Title: Oryza sativa OJ1136_D11.103 – Centromere/microtubule binding protein

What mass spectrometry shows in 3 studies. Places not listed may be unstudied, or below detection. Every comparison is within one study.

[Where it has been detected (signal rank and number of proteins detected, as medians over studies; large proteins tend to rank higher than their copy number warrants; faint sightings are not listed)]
cultured cells: no. 720 of 1900 (1 study)
leaf: no. 3300 of 7700 (2 studies, 3200 to 3400)
seed: no. 3600 of 6000 (1 study)